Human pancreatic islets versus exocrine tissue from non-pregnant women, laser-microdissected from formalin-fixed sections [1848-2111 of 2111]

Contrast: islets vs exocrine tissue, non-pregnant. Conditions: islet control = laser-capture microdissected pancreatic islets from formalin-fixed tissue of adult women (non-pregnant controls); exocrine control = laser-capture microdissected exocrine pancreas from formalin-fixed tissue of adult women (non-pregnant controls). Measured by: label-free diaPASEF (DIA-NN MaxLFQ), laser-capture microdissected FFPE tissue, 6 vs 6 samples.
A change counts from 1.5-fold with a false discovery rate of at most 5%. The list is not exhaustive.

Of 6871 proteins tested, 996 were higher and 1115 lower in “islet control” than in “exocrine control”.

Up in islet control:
gene name	protein	factor	q
SLC25A11	Mitochondrial 2-oxoglutarate/malate carrier protein	1.5×	0.002
WASHC5	WASH complex subunit 5	1.5×	8e-05
ELP3	Elongator complex protein 3	1.5×	3e-05
SPRYD4	SPRY domain-containing protein 4	1.5×	0.0006
TRMT11	tRNA (guanine(10)-N(2))-methyltransferase TRMT11	1.5×	0.0004
PCMTD2	Protein-L-isoaspartate O-methyltransferase domain-containing protein 2	1.5×	0.02
CTBP1	C-terminal-binding protein 1	1.5×	5e-05
SPIN1	Spindlin-1	1.5×	0.008
TOM1L1	TOM1-like protein 1	1.5×	0.0002
GPRASP1	G-protein coupled receptor-associated sorting protein 1	1.5×	0.04
FXR2	RNA-binding protein FXR2	1.5×	7e-05
MTPAP	Poly(A) RNA polymerase, mitochondrial	1.5×	0.004
UBA2	SUMO-activating enzyme subunit 2	1.5×	0.0001
POMT1	Protein O-mannosyl-transferase 1	1.5×	0.0002
DOCK7	Dedicator of cytokinesis protein 7	1.5×	4e-05
RABL6	Rab-like protein 6	1.5×	0.0003
NDUFAF6	NADH dehydrogenase (ubiquinone) complex I, assembly factor 6	1.5×	0.002
FMC1	Protein FMC1 homolog	1.5×	0.007
MAP7D1	MAP7 domain-containing protein 1	1.5×	0.006
DICER1	Endoribonuclease Dicer	1.5×	0.001
PRNP	Major prion protein	1.5×	0.006
OCIAD1	OCIA domain-containing protein 1	1.5×	0.0007
RETREG2	Reticulophagy regulator 2	1.5×	0.002
TTC21B	Tetratricopeptide repeat protein 21B	1.5×	0.002
MMRN2	Multimerin-2	1.5×	0.003
ELP6	Elongator complex protein 6	1.5×	0.01
IDH3G	Isocitrate dehydrogenase [NAD] subunit gamma, mitochondrial	1.5×	0.006
HMGB3	High mobility group protein B3	1.5×	0.02
PM20D2	Xaa-Arg dipeptidase	1.5×	0.0006
TAPT1	Transmembrane anterior posterior transformation protein 1 homolog	1.5×	0.0009
ATOX1	Copper transport protein ATOX1	1.5×	0.002
CBFB	Core-binding factor subunit beta	1.5×	0.01

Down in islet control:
gene	description	factor	q
ELF1	ETS-related transcription factor Elf-1	1.6×	9e-05
SERPINA5	Plasma serine protease inhibitor	1.6×	0.02
DDAH1	N(G),N(G)-dimethylarginine dimethylaminohydrolase 1	1.6×	0.0006
FREM2	FRAS1-related extracellular matrix protein 2	1.6×	0.001
C7	Complement component C7	1.6×	0.04
FRG1	Protein FRG1	1.6×	0.002
C11orf68	UPF0696 protein C11orf68	1.6×	8e-05
CALU	Calumenin	1.6×	0.0009
MFGE8	Lactadherin	1.6×	0.001
ADAM17	Disintegrin and metalloproteinase domain-containing protein 17	1.6×	0.001
PTMA	Prothymosin alpha	1.6×	0.008
LPAR1	Lysophosphatidic acid receptor 1	1.6×	0.004
SPR	Sepiapterin reductase	1.6×	0.001
GSPT1	Eukaryotic peptide chain release factor GTP-binding subunit ERF3A	1.6×	3e-05
TNKS1BP1	182 kDa tankyrase-1-binding protein	1.6×	0.0006
DDRGK1	DDRGK domain-containing protein 1	1.6×	0.003
NSUN5	28S rRNA (cytosine-C(5))-methyltransferase	1.6×	0.001
DDX55	ATP-dependent RNA helicase DDX55	1.6×	0.005
PKP3	Plakophilin-3	1.6×	0.0005
CCPG1	Cell cycle progression protein 1	1.6×	0.004
EIF4A1	Eukaryotic initiation factor 4A-I	1.6×	0.0003
MYL12B/MYL12A	Myosin regulatory light chain 12B	1.6×	0.002
F11R	Junctional adhesion molecule A	1.6×	7e-05
LARP1B	La-related protein 1B	1.6×	0.008
KAT8	Histone acetyltransferase KAT8	1.6×	0.0001
PRKG1	cGMP-dependent protein kinase 1	1.6×	0.002
MTAP	S-methyl-5'-thioadenosine phosphorylase	1.6×	0.0001
MPHOSPH10	U3 small nucleolar ribonucleoprotein protein MPP10	1.6×	5e-05
AIMP1	Aminoacyl tRNA synthase complex-interacting multifunctional protein 1	1.6×	0.001
TLN2	Talin-2	1.6×	0.0002
KSR1	Kinase suppressor of Ras 1	1.6×	0.005
CYP20A1	Cytochrome P450 20A1	1.6×	5e-05
ARSB	Arylsulfatase B	1.6×	0.01
EIF5B	Eukaryotic translation initiation factor 5B	1.6×	0.0001
SPAG9	C-Jun-amino-terminal kinase-interacting protein 4	1.6×	0.0003
ARHGAP45	Rho GTPase-activating protein 45	1.6×	0.04
PYM1	Partner of Y14 and mago	1.6×	0.001
SGSH	N-sulphoglucosamine sulphohydrolase	1.6×	0.002
ERLIN2	Erlin-2	1.6×	8e-05
FAU	Ubiquitin-like FUBI-ribosomal protein eS30 fusion protein	1.6×	0.01
TMA7	Translation machinery-associated protein 7	1.6×	0.004
PPA1	Inorganic pyrophosphatase	1.6×	0.01
CTDSP1	Carboxy-terminal domain RNA polymerase II polypeptide A small phosphatase 1	1.6×	0.0007
FAM114A1	Protein NOXP20	1.6×	0.0002
CYBC1	Cytochrome b-245 chaperone 1	1.6×	0.001
SPTBN1	Spectrin beta chain, non-erythrocytic 1	1.6×	3e-05
TMX2	Thioredoxin-related transmembrane protein 2	1.6×	0.0008
RALB	Ras-related protein Ral-B	1.6×	6e-05
MOV10	Helicase MOV-10	1.6×	0.001
SNCG	Gamma-synuclein	1.6×	0.03
FOCAD	Focadhesin	1.6×	0.0001
PLCB3	1-phosphatidylinositol 4,5-bisphosphate phosphodiesterase beta-3	1.6×	0.0002
ERBB2	Receptor tyrosine-protein kinase erbB-2	1.6×	0.0002
SH3BGRL3	SH3 domain-binding glutamic acid-rich-like protein 3	1.6×	0.003
EPHB3	Ephrin type-B receptor 3	1.6×	0.03
COQ10B	Coenzyme Q-binding protein COQ10 homolog B, mitochondrial	1.6×	0.009
CDK5RAP3	CDK5 regulatory subunit-associated protein 3	1.6×	0.003
ATL3	Atlastin-3	1.6×	7e-05
MTMR14	Phosphatidylinositol-3,5-bisphosphate 3-phosphatase MTMR14	1.6×	0.02
PLIN5	Perilipin-5	1.6×	0.03
TRIP10	Cdc42-interacting protein 4	1.6×	0.001
PCCB	Propionyl-CoA carboxylase beta chain, mitochondrial	1.6×	0.001
MTDH	Protein LYRIC	1.6×	9e-05
SUMF1	Formylglycine-generating enzyme	1.6×	0.002
FAM3B	Protein FAM3B	1.6×	0.04
NCOA7	Nuclear receptor coactivator 7	1.6×	0.01
ABCF1	ATP-binding cassette sub-family F member 1	1.6×	7e-05
UTP18	U3 small nucleolar RNA-associated protein 18 homolog	1.6×	0.0002
ZNF598	E3 ubiquitin-protein ligase ZNF598	1.6×	0.0003
FRMD8	FERM domain-containing protein 8	1.6×	0.01
TECR	Very-long-chain enoyl-CoA reductase	1.6×	0.001
AKR1A1	Aldo-keto reductase family 1 member A1	1.6×	0.002
AGPAT3	1-acyl-sn-glycerol-3-phosphate acyltransferase gamma	1.6×	7e-05
TPRN	Taperin	1.6×	0.004
EPB41L2	Band 4.1-like protein 2	1.6×	7e-06
GPHN	Gephyrin	1.6×	9e-05
ITIH5	Inter-alpha-trypsin inhibitor heavy chain H5	1.6×	0.02
OSBP	Oxysterol-binding protein 1	1.6×	0.0001
STAT6	Signal transducer and activator of transcription 6	1.6×	0.02
VARS1	Valine--tRNA ligase	1.6×	0.005
RPS26	Small ribosomal subunit protein eS26	1.6×	0.005
CERS4	Ceramide synthase 4	1.6×	0.03
PARP12	Protein mono-ADP-ribosyltransferase PARP12	1.6×	0.002
MAGT1	Dolichyl-diphosphooligosaccharide--protein glycosyltransferase subunit MAGT1	1.6×	0.0009
ODR4	Protein odr-4 homolog	1.6×	0.005
ANKRD28	Serine/threonine-protein phosphatase 6 regulatory ankyrin repeat subunit A	1.6×	0.0004
UFL1	E3 UFM1-protein ligase 1	1.6×	0.002
SYNCRIP	Heterogeneous nuclear ribonucleoprotein Q	1.6×	7e-05
RRAS	Ras-related protein R-Ras	1.6×	9e-05
SMARCC1	SWI/SNF complex subunit SMARCC1	1.6×	0.002
ARF4	ADP-ribosylation factor 4	1.6×	0.01
LAMC1	Laminin subunit gamma-1	1.6×	0.0004
ABHD11	sn-1-specific diacylglycerol lipase ABHD11	1.6×	0.0001
QTRT1	Queuine tRNA-ribosyltransferase catalytic subunit 1	1.6×	0.0003
CNN2	Calponin-2	1.6×	0.03
DIMT1	Dimethyladenosine transferase	1.6×	0.0004
NEDD4	E3 ubiquitin-protein ligase NEDD4	1.6×	0.02
HK1	Hexokinase-1	1.6×	0.009
UACA	Uveal autoantigen with coiled-coil domains and ankyrin repeats	1.6×	0.0002
HSP90B1	Endoplasmin	1.6×	0.01
TRABD	TraB domain-containing protein	1.6×	0.0003
CHMP4C	Charged multivesicular body protein 4c	1.6×	0.01
DHRS11	Dehydrogenase/reductase SDR family member 11	1.6×	0.0003
PLS3	Plastin-3	1.6×	0.001
CTNNB1	Catenin beta-1	1.6×	3e-05
NUB1	NEDD8 ultimate buster 1	1.6×	0.0002
P2RX4	P2X purinoceptor 4	1.6×	0.04
COA6	Cytochrome c oxidase assembly factor 6 homolog	1.6×	0.0008
TJP2	Tight junction protein 2	1.6×	0.002
SDF2L1	Stromal cell-derived factor 2-like protein 1	1.6×	0.04
TES	Testin	1.6×	4e-05
MYL1	Myosin light chain 1/3, skeletal muscle isoform	1.6×	0.002
BCAT2	Branched-chain-amino-acid aminotransferase, mitochondrial	1.6×	0.0004
TRIM21	E3 ubiquitin-protein ligase TRIM21	1.6×	0.007
STX5	Syntaxin-5	1.6×	0.0001
DDX54	ATP-dependent RNA helicase DDX54	1.6×	0.0002
TBC1D1	TBC1 domain family member 1	1.6×	0.05
SYBU	Syntabulin	1.6×	0.009
ALDH7A1	Alpha-aminoadipic semialdehyde dehydrogenase	1.6×	0.0002
CYGB	Cytoglobin	1.6×	0.01
SIGIRR	Single Ig IL-1-related receptor	1.6×	0.002
UNC13B	Protein unc-13 homolog B	1.6×	0.001
AP3S1	AP-3 complex subunit sigma-1	1.6×	0.0003
TMED2	Transmembrane emp24 domain-containing protein 2	1.6×	0.009
CALR	Calreticulin	1.6×	0.0007
TRMT12	tRNA wybutosine-synthesizing protein 2 homolog	1.6×	0.009
UFC1	Ubiquitin-fold modifier-conjugating enzyme 1	1.6×	0.002
DNAJC25	DnaJ homolog subfamily C member 25	1.6×	0.009
PLPBP	Pyridoxal phosphate homeostasis protein	1.6×	0.002
GGCT	Gamma-glutamylcyclotransferase	1.6×	0.02
UTP15	U3 small nucleolar RNA-associated protein 15 homolog	1.6×	0.0003
AAMDC	Mth938 domain-containing protein	1.6×	0.005
MESD	LRP chaperone MESD	1.6×	0.0003
NOP58	Nucleolar protein 58	1.6×	4e-05
PHACTR4	Phosphatase and actin regulator 4	1.6×	0.0001
LGALS8	Galectin-8	1.6×	0.0004
EEFSEC	Selenocysteine-specific elongation factor	1.6×	0.0002
METAP1	Methionine aminopeptidase 1	1.6×	0.0004
METTL1	tRNA (guanine-N(7)-)-methyltransferase	1.6×	0.002
H1-2	Histone H1.2	1.6×	0.01
EIF2B3	Translation initiation factor eIF2B subunit gamma	1.6×	0.0005
TNIP1	TNFAIP3-interacting protein 1	1.6×	0.006
LMF2	Lipase maturation factor 2	1.6×	0.01
DSTN	Destrin	1.6×	0.002
BRSK2	Serine/threonine-protein kinase BRSK2	1.6×	0.007
ACOX1	Peroxisomal acyl-coenzyme A oxidase 1	1.6×	0.01
TXN	Thioredoxin	1.6×	0.001
GPR89A/GPR89B	Golgi pH regulator A	1.5×	0.003
EIF5	Eukaryotic translation initiation factor 5	1.5×	0.0007
RWDD4	RWD domain-containing protein 4	1.5×	0.005
ACTN4	Alpha-actinin-4	1.5×	0.0002
LAP3	Cytosol aminopeptidase	1.5×	0.004
IBA57	Iron-sulfur cluster assembly factor IBA57, mitochondrial	1.5×	0.0008
RSU1	Ras suppressor protein 1	1.5×	5e-05
NANS	N-acetylneuraminate-9-phosphate synthase	1.5×	0.001
ARHGEF7	Rho guanine nucleotide exchange factor 7	1.5×	8e-05
LPCAT3	Lysophospholipid acyltransferase 5	1.5×	0.002
CTU2	Cytoplasmic tRNA 2-thiolation protein 2	1.5×	0.0002
WWP2	NEDD4-like E3 ubiquitin-protein ligase WWP2	1.5×	0.0005
STXBP3	Syntaxin-binding protein 3	1.5×	0.0002
UFSP2	Ufm1-specific protease 2	1.5×	0.001
ZC3H15	Zinc finger CCCH domain-containing protein 15	1.5×	0.0005
FBXO4	F-box only protein 4	1.5×	0.004
LIG3	DNA ligase 3	1.5×	0.0008
MRTO4	mRNA turnover protein 4 homolog	1.5×	2e-05
RELA	Transcription factor p65	1.5×	0.0003
ACAT1	Acetyl-CoA acetyltransferase, mitochondrial	1.5×	0.006
TOP3B	DNA topoisomerase 3-beta-1	1.5×	0.0002
QKI	KH domain-containing RNA-binding protein QKI	1.5×	0.04
ACY1	Aminoacylase-1	1.5×	0.006
CASP4	Caspase-4	1.5×	0.05
PRKACA	cAMP-dependent protein kinase catalytic subunit alpha	1.5×	0.0004
GBP1	Guanylate-binding protein 1	1.5×	0.005
RREB1	Ras-responsive element-binding protein 1	1.5×	0.002
SLFN5	Schlafen family member 5	1.5×	0.02
ALDH16A1	Aldehyde dehydrogenase family 16 member A1	1.5×	0.001
RPS6KA1	Ribosomal protein S6 kinase alpha-1	1.5×	0.007
RIPK2	Receptor-interacting serine/threonine-protein kinase 2	1.5×	0.01
RBP1	Retinol-binding protein 1	1.5×	0.003
PPAT	Amidophosphoribosyltransferase	1.5×	0.0001
C11orf98	Uncharacterized protein C11orf98	1.5×	0.004
FMO3	Flavin-containing monooxygenase 3	1.5×	0.01
COX20	Cytochrome c oxidase assembly protein COX20, mitochondrial	1.5×	0.01
DIAPH1	Protein diaphanous homolog 1	1.5×	0.002
REPS2	RalBP1-associated Eps domain-containing protein 2	1.5×	0.006
TMC4	Voltage-gated chloride channel TMC4	1.5×	0.003
ITGA5	Integrin alpha-5	1.5×	0.002
POP7	Ribonuclease P protein subunit p20	1.5×	0.03
PRKCD	Protein kinase C delta type	1.5×	0.002
DPP3	Dipeptidyl peptidase 3	1.5×	0.005
DERL2	Derlin-2	1.5×	0.006
RAB20	Ras-related protein Rab-20	1.5×	0.001
COPZ1	Coatomer subunit zeta-1	1.5×	0.004
TNS3	Tensin-3	1.5×	9e-05
AGA	N(4)-(beta-N-acetylglucosaminyl)-L-asparaginase	1.5×	0.02
CDV3	Protein CDV3 homolog	1.5×	0.0001
TLCD4	TLC domain-containing protein 4	1.5×	0.006
ZFP36L2	mRNA decay activator protein ZFP36L2	1.5×	0.01
SLC39A14	Metal cation symporter ZIP14	1.5×	0.002
GCN1	Stalled ribosome sensor GCN1	1.5×	0.0004
NFKB1	Nuclear factor NF-kappa-B p105 subunit	1.5×	0.0003
AKT2	RAC-beta serine/threonine-protein kinase	1.5×	0.0006
LMNB1	Lamin-B1	1.5×	0.0002
LMNA	Prelamin-A/C	1.5×	0.0002
EGLN1	Egl nine homolog 1	1.5×	0.0002
SPTAN1	Spectrin alpha chain, non-erythrocytic 1	1.5×	3e-05
GSTK1	Glutathione S-transferase kappa 1	1.5×	0.0004
CASP1	Caspase-1	1.5×	0.02
CDK6	Cyclin-dependent kinase 6	1.5×	0.0008
DPY19L1	Protein C-mannosyl-transferase DPY19L1	1.5×	0.0006
EPRS1	Bifunctional glutamate/proline--tRNA ligase	1.5×	0.001
NFXL1	NF-X1-type zinc finger protein NFXL1	1.5×	0.006
EEF1AKMT4	EEF1A lysine methyltransferase 4	1.5×	0.02
TP53I11	Tumor protein p53-inducible protein 11	1.5×	0.007
DNAJB4	DnaJ homolog subfamily B member 4	1.5×	0.004
HDHD3	Haloacid dehalogenase-like hydrolase domain-containing protein 3	1.5×	0.0004
TRIM65	E3 ubiquitin-protein ligase TRIM65	1.5×	0.03
EIF2A	Eukaryotic translation initiation factor 2A	1.5×	0.0007
ZNF593	Zinc finger protein 593	1.5×	0.005
RILP	Rab-interacting lysosomal protein	1.5×	0.04
PDAP1	28 kDa heat- and acid-stable phosphoprotein	1.5×	0.0006
DARS1	Aspartate--tRNA ligase, cytoplasmic	1.5×	0.0002
TDRD3	Tudor domain-containing protein 3	1.5×	0.003
ILK	Scaffold protein ILK	1.5×	0.0004
RWDD1	RWD domain-containing protein 1	1.5×	0.0001
AUP1	Lipid droplet-regulating VLDL assembly factor AUP1	1.5×	0.002
GALNT3	Polypeptide N-acetylgalactosaminyltransferase 3	1.5×	0.003
CES2	Cocaine esterase	1.5×	0.03
NAT10	RNA cytidine acetyltransferase	1.5×	0.0003
DDX27	Probable ATP-dependent RNA helicase DDX27	1.5×	0.0002
REEP5	Receptor expression-enhancing protein 5	1.5×	0.003
CENPC	Centromere protein C	1.5×	0.0005